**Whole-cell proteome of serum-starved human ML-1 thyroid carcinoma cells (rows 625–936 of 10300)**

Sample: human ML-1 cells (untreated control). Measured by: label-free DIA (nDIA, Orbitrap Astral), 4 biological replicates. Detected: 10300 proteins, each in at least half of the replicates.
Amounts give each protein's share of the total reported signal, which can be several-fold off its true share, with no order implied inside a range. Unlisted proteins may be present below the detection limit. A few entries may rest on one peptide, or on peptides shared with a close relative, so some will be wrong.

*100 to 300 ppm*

* AARS1
* ACADVL
* ACAT2
* ACTR1A
* ADK
* ADSS2
* AHCYL1
* AHSA1
* AIFM1
* AIMP2
* AK2
* ALDH1A1
* ALDH2
* ALDH7A1
* ALDH9A1
* ANP32E
* ANXA7
* AP1B1
* AP2A1
* AP2B1
* API5
* ARCN1
* ARHGAP1
* ARPC2
* ARPC3
* ARPC5
* ARPC5L
* ATP1B1
* ATP1B3
* ATP2A2
* ATP5F1C
* ATP5F1D
* ATP5MJ
* ATP6V0D1
* ATP6V1A
* BCAP31
* BOLA2
* BPNT1
* BZW1
* CAD
* CALML3
* CAPN2
* CAPNS1
* CARHSP1
* CAT
* CAV1
* CBR1
* CBR3
* CD44
* CDK1
* CNN3
* CNP
* CNPY2
* COMT
* COPB1
* COPB2
* COPE
* COPZ1
* CPNE3
* CPSF6
* CRKL
* CSNK2A1
* CTBP2
* CTPS1
* CYB5R1
* CYC1
* DAD1
* DCTN2
* DDB1
* DDX21
* DDX3X
* DDX6
* DENND2A
* DHCR24
* DHX15
* DLST
* DNAJB11
* DNM1L
* DPM1
* DPYSL2
* DTYMK
* DYNLL1
* ECH1
* EEF1E1
* EHD4
* EIF2AK2
* EIF2S1
* EIF2S3
* EIF3D
* EIF3E
* EIF3H
* EIF3I
* EIF3J
* EIF3K
* EIF3M
* EIF4A3
* EIF4B
* EIF4E
* EIF5
* EIF5B
* ELOC
* EMD
* EPDR1
* EPRS1
* FAM3C
* FARSA
* FBL
* FDPS
* FEN1
* FHL1
* G3BP2
* GAR1
* GART
* GDI1
* GET3
* GFPT1
* GGH
* GMPS
* GNG12
* GOT1
* GPD2
* GTF2I
* HACD3
* HDLBP
* HEXB
* HIBADH
* HINT1
* HK1
* HNRNPH3
* HP1BP3
* IARS2
* IDE
* IDH3A
* IKBIP
* IMMT
* IMPA1
* IMPDH2
* IPO4
* IPO5
* IPO9
* ITGA3
* ITGAV
* ITPA
* JPT1
* JPT2
* KARS1
* KPNA2
* LARS1
* LGALS3
* LGALS3BP
* LMAN1
* LMNB2
* LRRC47
* LUC7L2
* MANF
* MAPK1
* MAPRE1
* MARS1
* MAT2B
* MCTS1
* MLEC
* MOGS
* MRPL12
* MRPS27
* MSI2
* MYO1C
* N4BP1
* NAMPT
* NAP1L4
* NARS1
* NDUFA5
* NDUFS3
* NDUFV2
* NES
* NHERF1
* NIPSNAP1
* NMT1
* NOP58
* NUDC
* NUDT21
* NUDT5
* NUP93
* P4HA1
* PAFAH1B3
* PARP1
* PCBD1
* PCNA
* PDAP1
* PDHB
* PEA15
* PFDN6
* PFKL
* PFKM
* PGAM5
* PGR
* PGRMC1
* PHYHIP
* PI4KA
* PITPNB
* PLD3
* PLIN3
* PLOD1
* PLOD3
* PNPT1
* PPA2
* PRAF2
* PRPF19
* PRPS2
* PSMA2
* PSMB3
* PSMB5
* PSMB7
* PSMC2
* PSMC3
* PSMC4
* PSMC6
* PSMD1
* PSMD11
* PSMD13
* PSMD14
* PSMD2
* PSMD3
* PSMD5
* PSMD6
* PSMD7
* PSME3
* PSMF1
* PTGR1
* PTPA
* PTPN21
* PUF60
* PYCR1
* PYGM
* QARS1
* RAB10
* RAB14
* RAB5C
* RAB6B
* RAD23B
* RALY
* RBBP4
* RBM3
* RBM8A
* RCC1
* RCC2
* RECQL
* RHEB
* RPL32
* RPS10
* RPS15
* RPS27
* RPS27L
* RRBP1
* RTCB
* RTRAF
* RUVBL2
* SAFB2
* SCARB2
* SCP2
* SDHA
* SDHB
* SEC11A
* SEC23A
* SEC24C
* SEC61A1
* SF3A3
* SF3B1
* SF3B2
* SLC25A11
* SLC25A13
* SLC2A1
* SNCG
* SNRNP70
* SNRPD1
* SPR
* SPTBN1
* SRSF2
* SRSF9
* SSR1
* SUPT16H
* SURF4
* TARS1
* TBCA
* TFAM
* TIMM44
* TIMM50
* TMED10
* TMEM109
* TMEM205
* TMEM33
* TMEM43
* TMX1
* TNPO2
* TOP1
* TPD52
* TRIM25
* TSN
* TST
* TWF1
* TXNDC17
* TXNL1
* UBE2M
* UBE2N
* UBE2NL
* USO1
* VAPA
* VARS1
* VPS26A
* WDR77
* XPO1
* XRN2
* YWHAH